**Escherichia coli Ec1655 biofilms: TMN-selected variant versus parental strain, untreated**

A variant was selected from E. coli strain Ec1655 biofilms after a month of exposure to the cationic amine biocide TMN. Variants of this kind often carry mutations in lipopolysaccharide biosynthesis genes and have low-level rifampicin resistance. Here biofilms of the variant and of its parental strain were each grown for 72 h and then given water for 24 h at 20 °C, so the comparison is between the two strains without the biocide.

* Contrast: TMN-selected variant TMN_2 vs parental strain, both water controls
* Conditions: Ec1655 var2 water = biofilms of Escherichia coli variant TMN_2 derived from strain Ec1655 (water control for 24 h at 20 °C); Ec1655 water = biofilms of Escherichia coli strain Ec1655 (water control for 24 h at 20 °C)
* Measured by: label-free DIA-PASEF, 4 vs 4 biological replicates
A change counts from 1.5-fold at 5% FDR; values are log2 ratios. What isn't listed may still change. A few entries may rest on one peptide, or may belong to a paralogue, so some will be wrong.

Of 2322 proteins compared, 20 were higher and 19 lower in “Ec1655 var2 water” than in “Ec1655 water”.

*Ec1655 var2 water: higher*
Voltage-gated potassium channel Kch (kch) [P31069]: +3.1, 3/3 agree, q=0.03; Anaerobic C4-dicarboxylate transporter DcuB (dcuB) [P0ABN9]: +2.7, 3/3 agree, q=0.03; Citrate/succinate antiporter (citT) [P0AE74]: +2.1, 4/4 agree, q=0.04; Threonine/serine transporter TdcC (tdcC) [P0AAD8]: +2.0, 4/4 agree, q=0.01; Citrate lyase subunit beta (citE) [P0A9I1]: +2.0, 4/4 agree, q=0.01; GDP-L-fucose synthase (fcl) [P32055]: +1.9, 4/4 agree, q=0.04; Heat shock protein HslJ (hslJ) [P52644]: +1.7, 4/4 agree, q=0.03; 2-dehydro-3-deoxygluconokinase (kdgK) [P37647]: +1.6, 3/3 agree, q=0.03; Uncharacterized lipoprotein YceB (yceB) [P0AB26]: +1.6, 4/4 agree, q=0.01; Protein CreA (creA) [P0AE91]: +1.5, 4/4 agree, q=0.01; Uncharacterized lipoprotein YajI (yajI) [P46122]: +1.3, 4/4 agree, q=0.02; Protease 4 (sppA) [P08395]: +1.1, 4/4 agree, q=0.03; Periplasmic serine endoprotease DegP (degP) [P0C0V0]: +1.1, 4/4 agree, q=0.01; Acyl-coenzyme A dehydrogenase (fadE) [Q47146]: +1.0, 4/4 agree, q=0.03; Multidrug efflux pump subunit AcrB (acrB) [P31224]: +0.9, 4/4 agree, q=0.02; Peptidoglycan D,D-transpeptidase MrdA (mrdA) [P0AD65]: +0.8, 4/4 agree, q=0.03; Uncharacterized protein YggE (yggE) [P0ADS6]: +0.8, 4/4 agree, q=0.04.
Protein translocase subunit SecA (secA) [P10408]: +0.8, 4/4 agree, q=0.03.

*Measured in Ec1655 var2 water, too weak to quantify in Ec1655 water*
GDP-mannose 4,6-dehydratase (gmd) [P0AC88]: 4/4 replicates; Phosphomannomutase (manB) [P24175]: 4/4 replicates.

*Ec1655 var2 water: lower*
Flagellar hook-associated protein 3 (flgL) [P29744]: -2.3, 4/4 agree, q=0.01; Flagellar hook-associated protein 2 (fliD) [P24216]: -1.6, 4/4 agree, q=0.03; Uncharacterized protein YbgS (ybgS) [P0AAV6]: -1.6, 4/4 agree, q=0.01; Glyoxalase ElbB (elbB) [P0ABU5]: -1.5, 4/4 agree, q=0.01; Curli assembly protein CsgC (csgC) [P52107]: -1.3, 4/4 agree, q=0.01; Putative selenoprotein YdfZ (ydfZ) [P64463]: -1.2, 4/4 agree, q=0.01; 1-acyl-sn-glycerol-3-phosphate acyltransferase (plsC) [P26647]: -1.1, 4/4 agree, q=0.03; Uncharacterized protein YahO (yahO) [P75694]: -1.1, 4/4 agree, q=0.05; Lysine/arginine/ornithine-binding periplasmic protein (argT) [P09551]: -0.9, 4/4 agree, q=0.03; Flagellin (fliC) [P04949]: -0.9, 4/4 agree, q=0.01; Protein YciF (yciF) [P21362]: -0.9, 4/4 agree, q=0.04; Thioredoxin/glutathione peroxidase BtuE (btuE) [P06610]: -0.9, 4/4 agree, q=0.01; Protein YjdN (yjdN) [P16681]: -0.9, 4/4 agree, q=0.04; Uncharacterized protein YdeI (ydeI) [P31130]: -0.9, 4/4 agree, q=0.03; Glutaredoxin 2 (grxB) [P0AC59]: -0.8, 4/4 agree, q=0.04; Succinylglutamate desuccinylase (astE) [P76215]: -0.8, 4/4 agree, q=0.05; N5-carboxyaminoimidazole ribonucleotide synthase (purK) [P09029]: -0.8, 4/4 agree, q=0.05; Osmotically-inducible protein Y (osmY) [P0AFH8]: -0.7, 4/4 agree, q=0.03; Methylglyoxal reductase DkgA (dkgA) [Q46857]: -0.7, 4/4 agree, q=0.05.

GDP-mannose 4,6-dehydratase (Gmd) and phosphomannomutase (ManB) were detected only in the variant, and GDP-L-fucose synthase (Fcl) rises. All three act in the pathway that supplies GDP-fucose for the colanic acid capsule. Flagellar proteins (FliC, FliD, FlgL) and the curli assembly protein CsgC fall. The variant is a single selected isolate, so some differences may come from mutations other than those in lipopolysaccharide genes.